## Trmt2a – tRNA (uracil(54)-C(5))-methyltransferase, Rattus norvegicus

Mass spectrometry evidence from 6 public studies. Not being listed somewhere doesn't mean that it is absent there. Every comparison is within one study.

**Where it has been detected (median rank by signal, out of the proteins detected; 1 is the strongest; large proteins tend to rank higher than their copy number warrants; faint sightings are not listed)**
* RCS cells	no. 1300 of 3400 (1 study)
* heart primordium	no. 2400 of 7200 (1 study)
* primitive heart tube	no. 2900 of 7100 (1 study)
* INS-1 cells	no. 3200 of 5000 (1 study)
* INS-1E cells	no. 4800 of 10000 (1 study)
* NR8383 cells	no. 3800 of 6000 (1 study)
* bone marrow mesenchymal stromal cells	no. 5000 of 7300 (1 study)

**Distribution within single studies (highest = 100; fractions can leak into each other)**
* fractions of INS-1E cells: membranes 100, cytoplasm 79, whole 63, nucleus 22

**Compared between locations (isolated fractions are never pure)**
* Rattus norvegicus INS-1E cells | nucleus vs total lysate | 3x lower (n=3)